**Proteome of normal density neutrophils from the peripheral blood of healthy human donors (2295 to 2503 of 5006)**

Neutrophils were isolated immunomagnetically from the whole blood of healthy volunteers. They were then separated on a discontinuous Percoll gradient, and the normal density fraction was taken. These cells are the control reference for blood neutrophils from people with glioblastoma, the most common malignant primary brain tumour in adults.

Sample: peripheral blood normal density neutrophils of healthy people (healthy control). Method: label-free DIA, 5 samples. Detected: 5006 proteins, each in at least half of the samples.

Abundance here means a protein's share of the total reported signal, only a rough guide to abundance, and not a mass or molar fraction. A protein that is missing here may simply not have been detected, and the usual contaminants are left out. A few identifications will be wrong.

| Gene | Accession | Name | Share (ppm) |
| --- | --- | --- | --- |
| WDR82 | Q6UXN9 | WD repeat-containing protein 82 | 21 |
| IVNS1ABP | Q9Y6Y0 | Influenza virus NS1A-binding protein | 21 |
| EIF3J | O75822 | Eukaryotic translation initiation factor 3 subunit J | 21 |
| ADA2 | Q9NZK5 | Adenosine deaminase 2 | 21 |
| KIF2A | O00139 | Kinesin-like protein KIF2A | 21 |
| TRPM2 | O94759 | Transient receptor potential cation channel subfamily M member 2 | 21 |
| FHIP2A | Q5W0V3 | FHF complex subunit HOOK interacting protein 2A | 21 |
| RPS15 | P62841 | Small ribosomal subunit protein uS19 | 21 |
| GGA1 | Q9UJY5 | ADP-ribosylation factor-binding protein GGA1 | 21 |
| BPGM | P07738 | Bisphosphoglycerate mutase | 21 |
| CARD8 | Q9Y2G2 | Caspase recruitment domain-containing protein 8 | 21 |
| MTMR6 | Q9Y217 | Phosphatidylinositol-3,5-bisphosphate 3-phosphatase MTMR6 | 20 |
| MGAT1 | P26572 | Alpha-1,3-mannosyl-glycoprotein 2-beta-N-acetylglucosaminyltransferase | 20 |
| OSBPL11 | Q9BXB4 | Oxysterol-binding protein-related protein 11 | 20 |
| MRI1 | Q9BV20 | Methylthioribose-1-phosphate isomerase | 20 |
| ITPK1 | Q13572 | Inositol-tetrakisphosphate 1-kinase | 20 |
| NDUFV3 | P56181 | NADH dehydrogenase [ubiquinone] flavoprotein 3, mitochondrial | 20 |
| RPS28 | P62857 | Small ribosomal subunit protein eS28 | 20 |
| TMCC3 | Q9ULS5 | Transmembrane and coiled-coil domain protein 3 | 20 |
| HDDC2 | Q7Z4H3 | 5'-deoxynucleotidase HDDC2 | 20 |
| DCUN1D1 | Q96GG9 | DCN1-like protein 1 | 20 |
| SNRPB2 | P08579 | U2 small nuclear ribonucleoprotein B'' | 20 |
| OXR1 | Q8N573 | Oxidation resistance protein 1 | 20 |
| OSGEP | Q9NPF4 | tRNA N6-adenosine threonylcarbamoyltransferase | 20 |
| VPS37B | Q9H9H4 | Vacuolar protein sorting-associated protein 37B | 20 |
| TGFBRAP1 | Q8WUH2 | Transforming growth factor-beta receptor-associated protein 1 | 20 |
| ACSS1 | Q9NUB1 | Acetyl-coenzyme A synthetase 2-like, mitochondrial | 20 |
| NDUFB10 | O96000 | NADH dehydrogenase [ubiquinone] 1 beta subcomplex subunit 10 | 20 |
| RPS6KA2 | Q15349 | Ribosomal protein S6 kinase alpha-2 | 20 |
| TRABD | Q9H4I3 | TraB domain-containing protein | 20 |
| PPP2R5C | Q13362 | Serine/threonine-protein phosphatase 2A 56 kDa regulatory subunit gamma isoform | 20 |
| GBP2 | P32456 | Guanylate-binding protein 2 | 20 |
| ABHD10 | Q9NUJ1 | Palmitoyl-protein thioesterase ABHD10, mitochondrial | 20 |
| XPO6 | Q96QU8 | Exportin-6 | 20 |
| PPFIA1 | Q13136 | Liprin-alpha-1 | 20 |
| ALDH3A2 | P51648 | Aldehyde dehydrogenase family 3 member A2 | 20 |
| FAF1 | Q9UNN5 | FAS-associated factor 1 | 20 |
| SHOC2 | Q9UQ13 | Leucine-rich repeat protein SHOC-2 | 20 |
| CHMP6 | Q96FZ7 | Charged multivesicular body protein 6 | 20 |
| OSBPL2 | Q9H1P3 | Oxysterol-binding protein-related protein 2 | 20 |
| VPS8 | Q8N3P4 | Vacuolar protein sorting-associated protein 8 homolog | 20 |
| RAF1 | P04049 | RAF proto-oncogene serine/threonine-protein kinase | 20 |
| XAB2 | Q9HCS7 | Pre-mRNA-splicing factor SYF1 | 20 |
| KPNA3 | O00505 | Importin subunit alpha-4 | 20 |
| SNX12 | Q9UMY4 | Sorting nexin-12 | 20 |
| EIF2A | Q9BY44 | Eukaryotic translation initiation factor 2A | 20 |
| HDAC6 | Q9UBN7 | Protein deacetylase HDAC6 | 20 |
| MPP7 | Q5T2T1 | MAGUK p55 subfamily member 7 | 20 |
| HIDE1 | A8MVS5 | Protein HIDE1 | 20 |
| DRAP1 | Q14919 | Dr1-associated corepressor | 20 |
| ZNF512 | Q96ME7 | Zinc finger protein 512 | 20 |
| COX6B1 | P14854 | Cytochrome c oxidase subunit 6B1 | 20 |
| ARFIP1 | P53367 | Arfaptin-1 | 20 |
| EXOSC8 | Q96B26 | Exosome complex component RRP43 | 20 |
| TMEM192 | Q8IY95 | Transmembrane protein 192 | 20 |
| PDAP1 | Q13442 | 28 kDa heat- and acid-stable phosphoprotein | 20 |
| G3BP1 | Q13283 | Ras GTPase-activating protein-binding protein 1 | 20 |
| TAPBPL | Q9BX59 | Tapasin-related protein | 20 |
| PRPF38A | Q8NAV1 | Pre-mRNA-splicing factor 38A | 20 |
| SP100 | P23497 | Nuclear autoantigen Sp-100 | 20 |
| SAE1 | Q9UBE0 | SUMO-activating enzyme subunit 1 | 19 |
| LCLAT1 | Q6UWP7 | Lysocardiolipin acyltransferase 1 | 19 |
| RBM4 | Q9BWF3 | RNA-binding protein 4 | 19 |
| PLCD1 | P51178 | 1-phosphatidylinositol 4,5-bisphosphate phosphodiesterase delta-1 | 19 |
| SYNGR1 | O43759 | Synaptogyrin-1 | 19 |
| RRM1 | P23921 | Ribonucleoside-diphosphate reductase large subunit | 19 |
| WDR26 | Q9H7D7 | WD repeat-containing protein 26 | 19 |
| ECH1 | Q13011 | Delta(3,5)-Delta(2,4)-dienoyl-CoA isomerase, mitochondrial | 19 |
| GDAP2 | Q9NXN4 | Ganglioside-induced differentiation-associated protein 2 | 19 |
| UQCRQ | O14949 | Cytochrome b-c1 complex subunit 8 | 19 |
| SRA1 | Q9HD15 | Steroid receptor RNA activator 1 | 19 |
| IGHG3 | P01860 | Immunoglobulin heavy constant gamma 3 | 19 |
| ADGRE2 | Q9UHX3 | Adhesion G protein-coupled receptor E2 | 19 |
| RPL19 | P84098 | Large ribosomal subunit protein eL19 | 19 |
| MBOAT1 | Q6ZNC8 | Membrane-bound glycerophospholipid O-acyltransferase 1 | 19 |
| NDUFS2 | O75306 | NADH dehydrogenase [ubiquinone] iron-sulfur protein 2, mitochondrial | 19 |
| JAML | Q86YT9 | Junctional adhesion molecule-like | 19 |
| SRSF4 | Q08170 | Serine/arginine-rich splicing factor 4 | 19 |
| WASH3P/WASH2P | C4AMC7 | Putative WAS protein family homolog 3 | 19 |
| GABPA | Q06546 | GA-binding protein alpha chain | 19 |
| PCBD1 | P61457 | Pterin-4-alpha-carbinolamine dehydratase | 19 |
| EMC2 | Q15006 | ER membrane protein complex subunit 2 | 19 |
| RFXAP | O00287 | Regulatory factor X-associated protein | 19 |
| ISOC1 | Q96CN7 | Isochorismatase domain-containing protein 1 | 19 |
| BCL7C | Q8WUZ0 | B-cell CLL/lymphoma 7 protein family member C | 19 |
| CDK5 | Q00535 | Cyclin-dependent kinase 5 | 19 |
| NDUFA13 | Q9P0J0 | NADH dehydrogenase [ubiquinone] 1 alpha subcomplex subunit 13 | 19 |
| ZNF207 | O43670 | BUB3-interacting and GLEBS motif-containing protein ZNF207 | 19 |
| PURA | Q00577 | Transcriptional activator protein Pur-alpha | 19 |
| CLCN7 | P51798 | H(+)/Cl(-) exchange transporter 7 | 19 |
| LXN | Q9BS40 | Latexin | 19 |
| TUT7 | Q5VYS8 | Terminal uridylyltransferase 7 | 19 |
| SIPA1L1 | O43166 | Signal-induced proliferation-associated 1-like protein 1 | 19 |
| HMGN1 | P05114 | Non-histone chromosomal protein HMG-14 | 19 |
| AP3S1 | Q92572 | AP-3 complex subunit sigma-1 | 19 |
| SLC25A40 | Q8TBP6 | Mitochondrial glutathione transporter SLC25A40 | 19 |
| STX4 | Q12846 | Syntaxin-4 | 19 |
| HACD4 | Q5VWC8 | Very-long-chain (3R)-3-hydroxyacyl-CoA dehydratase 4 | 19 |
| TRAPPC1 | Q9Y5R8 | Trafficking protein particle complex subunit 1 | 19 |
| SEC62 | Q99442 | Translocation protein SEC62 | 19 |
| PARP9 | Q8IXQ6 | Protein mono-ADP-ribosyltransferase PARP9 | 19 |
| ACP3 | P15309 | Prostatic acid phosphatase | 19 |
| RAB37 | Q96AX2 | Ras-related protein Rab-37 | 19 |
| GLIPR1 | P48060 | Glioma pathogenesis-related protein 1 | 19 |
| XRN1 | Q8IZH2 | 5'-3' exoribonuclease 1 | 19 |
| NIPSNAP2 | O75323 | Protein NipSnap homolog 2 | 19 |
| DDX60 | Q8IY21 | Probable ATP-dependent RNA helicase DDX60 | 19 |
| STAG1 | Q8WVM7 | Cohesin subunit SA-1 | 19 |
| TRAPPC6B | Q86SZ2 | Trafficking protein particle complex subunit 6B | 19 |
| DNASE1L1 | P49184 | Deoxyribonuclease-1-like 1 | 18 |
| RMC1 | Q96DM3 | Regulator of MON1-CCZ1 complex | 18 |
| NEDD9 | Q14511 | Enhancer of filamentation 1 | 18 |
| AGPAT2 | O15120 | 1-acyl-sn-glycerol-3-phosphate acyltransferase beta | 18 |
| CCDC47 | Q96A33 | PAT complex subunit CCDC47 | 18 |
| EMC1 | Q8N766 | ER membrane protein complex subunit 1 | 18 |
| ACP2 | P11117 | Lysosomal acid phosphatase | 18 |
| DYRK1A | Q13627 | Dual specificity tyrosine-phosphorylation-regulated kinase 1A | 18 |
| UBE2V2 | Q15819 | Ubiquitin-conjugating enzyme E2 variant 2 | 18 |
| PGRMC1 | O00264 | Membrane-associated progesterone receptor component 1 | 18 |
| CTBP1 | Q13363 | C-terminal-binding protein 1 | 18 |
| RPS26 | P62854 | Small ribosomal subunit protein eS26 | 18 |
| UBE2Z | Q9H832 | Ubiquitin-conjugating enzyme E2 Z | 18 |
| TIMP1 | P01033 | Metalloproteinase inhibitor 1 | 18 |
| ACSL5 | Q9ULC5 | Long-chain-fatty-acid--CoA ligase 5 | 18 |
| CSTF1 | Q05048 | Cleavage stimulation factor subunit 1 | 18 |
| RAB1B | Q9H0U4 | Ras-related protein Rab-1B | 18 |
| OGFRL1 | Q5TC84 | Opioid growth factor receptor-like protein 1 | 18 |
| SDF2L1 | Q9HCN8 | Stromal cell-derived factor 2-like protein 1 | 18 |
| NAPG | Q99747 | Gamma-soluble NSF attachment protein | 18 |
| RFC5 | P40937 | Replication factor C subunit 5 | 18 |
| PFDN1 | O60925 | Prefoldin subunit 1 | 18 |
| NIF3L1 | Q9GZT8 | NIF3-like protein 1 | 18 |
| CSNK2A2 | P19784 | Casein kinase II subunit alpha' | 18 |
| FFAR2 | O15552 | Free fatty acid receptor 2 | 18 |
| MICU1 | Q9BPX6 | Calcium uptake protein 1, mitochondrial | 18 |
| COX5B | P10606 | Cytochrome c oxidase subunit 5B, mitochondrial | 18 |
| PRPF31 | Q8WWY3 | U4/U6 small nuclear ribonucleoprotein Prp31 | 18 |
| TBL1XR1 | Q9BZK7 | F-box-like/WD repeat-containing protein TBL1XR1 | 18 |
| SLC25A4 | P12235 | ADP/ATP translocase 1 | 18 |
| AGO2 | Q9UKV8 | Protein argonaute-2 | 18 |
| RBM12B | Q8IXT5 | RNA-binding protein 12B | 18 |
| PRMT1 | Q99873 | Protein arginine N-methyltransferase 1 | 18 |
| EFL1 | Q7Z2Z2 | Elongation factor-like GTPase 1 | 18 |
| PRPF38B | Q5VTL8 | Pre-mRNA-splicing factor 38B | 18 |
| ARL3 | P36405 | ADP-ribosylation factor-like protein 3 | 18 |
| SPCS1 | Q9Y6A9 | Signal peptidase complex subunit 1 | 18 |
| TMBIM1 | Q969X1 | Protein lifeguard 3 | 18 |
| GTF2I | P78347 | General transcription factor II-I | 18 |
| HTATSF1 | O43719 | 17S U2 SnRNP complex component HTATSF1 | 18 |
| MTARC1 | Q5VT66 | Mitochondrial amidoxime-reducing component 1 | 18 |
| NRBP1 | Q9UHY1 | Nuclear receptor-binding protein | 18 |
| NADK2 | Q4G0N4 | NAD kinase 2, mitochondrial | 18 |
| PFDN5 | Q99471 | Prefoldin subunit 5 | 18 |
| ITM2B | Q9Y287 | Integral membrane protein 2B | 18 |
| HDLBP | Q00341 | Vigilin | 18 |
| FGFR1OP2 | Q9NVK5 | FGFR1 oncogene partner 2 | 17 |
| MIA2 | Q96PC5 | Melanoma inhibitory activity protein 2 | 17 |
| METAP1 | P53582 | Methionine aminopeptidase 1 | 17 |
| UBR1 | Q8IWV7 | E3 ubiquitin-protein ligase UBR1 | 17 |
| PFDN6 | O15212 | Prefoldin subunit 6 | 17 |
| DDRGK1 | Q96HY6 | DDRGK domain-containing protein 1 | 17 |
| GCC2 | Q8IWJ2 | GRIP and coiled-coil domain-containing protein 2 | 17 |
| EMB | Q6PCB8 | Embigin | 17 |
| CRYZL1 | O95825 | Quinone oxidoreductase-like protein 1 | 17 |
| SRSF10 | O75494 | Serine/arginine-rich splicing factor 10 | 17 |
| FCSK | Q8N0W3 | L-fucose kinase | 17 |
| IAH1 | Q2TAA2 | Isoamyl acetate-hydrolyzing esterase 1 homolog | 17 |
| RBM10 | P98175 | RNA-binding protein 10 | 17 |
| GBP1 | P32455 | Guanylate-binding protein 1 | 17 |
| NAXE | Q8NCW5 | NAD(P)H-hydrate epimerase | 17 |
| LILRA5 | A6NI73 | Leukocyte immunoglobulin-like receptor subfamily A member 5 | 17 |
| VPS53 | Q5VIR6 | Vacuolar protein sorting-associated protein 53 homolog | 17 |
| RHOT1 | Q8IXI2 | Mitochondrial Rho GTPase 1 | 17 |
| RAB4B | P61018 | Ras-related protein Rab-4B | 17 |
| MTMR1 | Q13613 | Phosphatidylinositol-3-phosphate phosphatase MTMR1 | 17 |
| TXNRD2 | Q9NNW7 | Thioredoxin reductase 2, mitochondrial | 17 |
| LAIR1 | Q6GTX8 | Leukocyte-associated immunoglobulin-like receptor 1 | 17 |
| NT5DC1 | Q5TFE4 | 5'-nucleotidase domain-containing protein 1 | 17 |
| MIA3 | Q5JRA6 | Transport and Golgi organization protein 1 homolog | 17 |
| BAZ1A | Q9NRL2 | Bromodomain adjacent to zinc finger domain protein 1A | 17 |
| DAD1 | P61803 | Dolichyl-diphosphooligosaccharide--protein glycosyltransferase subunit DAD1 | 17 |
| MBOAT2 | Q6ZWT7 | Membrane-bound glycerophospholipid O-acyltransferase 2 | 17 |
| SLC25A10 | Q9UBX3 | Mitochondrial dicarboxylate carrier | 17 |
| GK | P32189 | Glycerol kinase | 17 |
| RNF149 | Q8NC42 | E3 ubiquitin-protein ligase RNF149 | 17 |
| NDUFA11 | Q86Y39 | NADH dehydrogenase [ubiquinone] 1 alpha subcomplex subunit 11 | 17 |
| DHRS1 | Q96LJ7 | Dehydrogenase/reductase SDR family member 1 | 17 |
| SLC30A7 | Q8NEW0 | Zinc transporter 7 | 17 |
| SPAG1 | Q07617 | Sperm-associated antigen 1 | 17 |
| SLC39A11 | Q8N1S5 | Zinc transporter ZIP11 | 17 |
| OXCT1 | P55809 | Succinyl-CoA:3-ketoacid coenzyme A transferase 1, mitochondrial | 17 |
| LUC7L3 | O95232 | Luc7-like protein 3 | 17 |
| KPNA6 | O60684 | Importin subunit alpha-7 | 17 |
| PAPOLA | P51003 | Poly(A) polymerase alpha | 17 |
| H1-2 | P16403 | Histone H1.2 | 17 |
| TUBAL3 | A6NHL2 | Tubulin alpha chain-like 3 | 17 |
| OXER1 | Q8TDS5 | Oxoeicosanoid receptor 1 | 17 |
| RXRA | P19793 | Retinoic acid receptor RXR-alpha | 17 |
| DDX41 | Q9UJV9 | Probable ATP-dependent RNA helicase DDX41 | 17 |
| EIPR1 | Q53HC9 | EARP and GARP complex-interacting protein 1 | 17 |
| FAU | P62861 | Ubiquitin-like FUBI-ribosomal protein eS30 fusion protein | 17 |
| TUBA1C | Q9BQE3 | Tubulin alpha-1C chain | 17 |
| INTS3 | Q68E01 | Integrator complex subunit 3 | 17 |
| ELAPOR1 | Q6UXG2 | Endosome/lysosome-associated apoptosis and autophagy regulator 1 | 17 |
| STAM2 | O75886 | Signal transducing adapter molecule 2 | 17 |
| LRRC57 | Q8N9N7 | Leucine-rich repeat-containing protein 57 | 17 |
| CREG1 | O75629 | Protein CREG1 | 17 |
| SLPI | P03973 | Antileukoproteinase | 17 |
| FKBP8 | Q14318 | Peptidyl-prolyl cis-trans isomerase FKBP8 | 17 |